== Tm7sf2 Delta(14)-sterol reductase TM7SF2 in Mus musculus ==

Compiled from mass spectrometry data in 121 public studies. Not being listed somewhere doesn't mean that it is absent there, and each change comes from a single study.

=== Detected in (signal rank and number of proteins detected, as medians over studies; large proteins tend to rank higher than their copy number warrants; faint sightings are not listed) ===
primary neurons | #1700 of 9200 (1 study)
cultured hippocampal neurons | #1500 of 4400 (1 study)
hepatocytes | #1900 of 6600 (3 studies, 830 to 2600)
liver | #1900 of 5100 (72 studies, middle half 1300 to 2300)
dorsal root ganglion | #2500 of 7900 (3 studies, 2200 to 3100)
sciatic nerve | #2400 of 7100 (2 studies, 2200 to 2700)
oocytes | #1900 of 3700 (1 study)
colon epithelium (Mus musculus with Citrobacter rodentium) | #2700 of 6300 (1 study)
cortical neurons | #2700 of 6000 (3 studies, 2300 to 5600)
intestinal organoids | #2600 of 5300 (2 studies, 2000 to 3200)
sperm | #2300 of 4200 (3 studies, 1500 to 2700)
hippocampal neurons | #3200 of 7300 (2 studies, 2800 to 3600)
spinal cord stem cell cultures | #2900 of 4900 (1 study)
cortical astrocytes | #3400 of 6500 (1 study)
pancreatic cancer organoids | #3100 of 5100 (1 study)
small intestine epithelium | #3100 of 4900 (1 study)
astrocytes | #3500 of 6200 (1 study)
adipose tissue | #3700 of 6500 (1 study)
proximal colon | #3600 of 5900 (1 study)
distal colon | #3700 of 6000 (1 study)
ileum | #3900 of 6100 (1 study)
NSC-34 cells | #4000 of 6300 (1 study)
colon epithelial cells | #4600 of 7700 (1 study)
gonadal adipose tissue | #4400 of 6400 (1 study)
gonadal white adipocytes | #5000 of 7600 (1 study)
large intestine | #4900 of 7300 (1 study)
striatum | #5500 of 8800 (1 study)
brain | #5200 of 7800 (5 studies, 4000 to 6200)
bone marrow-derived macrophages | #5300 of 7800 (1 study)
kidney | #6100 of 9200 (2 studies, 5300 to 6800)
cerebral cortex | #5900 of 8600 (1 study)
lung | #6400 of 9700 (1 study)

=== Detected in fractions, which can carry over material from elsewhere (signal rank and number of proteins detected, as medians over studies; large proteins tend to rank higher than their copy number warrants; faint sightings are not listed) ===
liver, membranes | #360 of 1600 (1 study)
liver, mitochondria | #680 of 2700 (1 study)
liver, cytoplasm | #1700 of 6600 (1 study)
bone marrow, membranes | #2700 of 8900 (1 study)

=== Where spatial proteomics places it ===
endoplasmic reticulum and golgi apparatus | E14TG2a cells

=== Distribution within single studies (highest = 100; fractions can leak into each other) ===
liver 100, kidney 17, brain 16
liver 100, subcutaneous white adipose tissue 37, gonadal adipose tissue 34, large intestine 27, down to brain 20
dorsal root ganglion 100, sciatic nerve 18, dorsal spinal cord 17

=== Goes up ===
TLR9 ligand added vs none, in wild-type B cells stimulated with anti-IgM and anti-CD40 [splenic CD23+ B cells from mice, purified and stimulated in vitro]: 1.4x (n=4)
TLR9 ligand added vs none, in Rock1 knockout B cells stimulated with anti-IgM and anti-CD40 [splenic CD23+ B cells from mice, purified and stimulated in vitro]: 1.3x (n=4)
methyl beta-cyclodextrin (24 h) vs vehicle [membrane fraction of bone marrow cells from INR leukemic mice cultured ex vivo]: 1.6x (n=3)
24 h starvation vs untreated [cultured Kras-driven mouse cancer cells (PMXS vector control line)]: 1.6x (n=3)
4-OHT-induced Cdk8 deletion (Cdk8/19 knockout) vs ethanol vehicle [small intestinal organoids from VillinCreER T2 Cdk8 flox/flox Cdk19 knockout mice]: 1.7x (n=3)
Apc/Smad4 intestinal cancer cachexia vs wild-type littermates, males [liver of C57BL/6N-background mice]: 1.5x (n=2)
Coasy ASO vs control ASO, both on CDAHFD [liver of mice]: 1.8x (n=6)
NPLC0393 vs no NPLC0393, both with CCl4 [liver of male C57BL/6 mice]: 1.4x (n=3)
IMT vs vehicle, both on a high-fat diet [ultrapure mitochondria isolated from liver of adult male C57BL/6N mice on a high-fat diet]: 1.8x (n=3)
lanifibranor (30 mg/kg, 21 days) vs vehicle [liver of female Lal-/- (lysosomal acid lipase-deficient) mice]: 3.9x (n=4)
treadmill exercise training vs sedentary, both on a high-fat diet [liver of mice]: 1.6x (n=8)
ERK inhibitor (24 h) vs DMSO [primary myoblasts isolated from mouse gastrocnemius muscle and expanded in culture]: quantified only in ERK inhibitor (n=3)
cold (5 °C) vs thermoneutral (30 °C), 3 weeks [subcutaneous white adipose tissue of male C57BL/6J mice]: 2.6x (n=5)
NHWD870 (4 mg/kg, 3 weeks) vs untreated [testis of six-week-old male C57 mice]: 1.4x (n=3)

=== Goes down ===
wild-type C. rodentium-attached cells (6 dpi) vs uninfected [EpCAM+ colonic epithelial cells sorted from distal colon of C57BL/6 mice]: 1.4x (n=3)
CDAHFD vs regular chow [liver of mice]: 1.8x (n=6)
2% cholesterol vs none, both Coasy ASO on CDAHFD [liver of mice]: 2.1x (n=6)
CCl4 vs olive oil control [liver of male C57BL/6 mice]: 1.9x (n=3)
hepatocyte Tsc1 knockout with RagA GTP vs wild type [livers of adult female mice after 24 h fasting]: 1.7x (n=4)
advanced NASH (fibrotic) vs normal [liver of mice]: 4.7x (n=8)
Suox knockout vs wild type [liver of mice]: 1.6x (n=5)
long-acting glucagon analogue vs vehicle, chow diet [liver of mice]: 2.5x (n=4)
high-fat diet vs normal chow diet [liver of mice]: 3.2x (n=8)
postnatal day 10 vs day 5 [oocytes isolated from mouse ovaries]: 1.6x (n=6)
14-week-old vs 4-week-old females [sciatic nerve of C57BL/6J mice]: 3.7x (n=3)
spared nerve injury vs sham surgery, 7 days after [sciatic nerve of 4-week-old male mice]: 1.6x (n=6)
spared nerve injury vs sham surgery, 14 days after [sciatic nerve of 4-week-old male mice]: 2.3x (n=6)

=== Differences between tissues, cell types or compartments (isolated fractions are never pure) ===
dorsal spinal cord vs dorsal root ganglia [Mus musculus]: 5.6x lower (n=6)
liver vs brain [Mus musculus]: 6x higher (n=2)

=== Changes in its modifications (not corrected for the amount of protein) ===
S322 phosphorylation (Q71KT5): insulin (100 nM, 10 min) vs no insulin, in MPQ-treated cells [mouse 3T3-L1 adipocytes differentiated in culture]: 2.6x lower (n=4)
S322 phosphorylation (Q71KT5): antimycin A vs untreated, both insulin-stimulated [mouse 3T3-L1 adipocytes differentiated in culture]: 2.7x higher (n=4)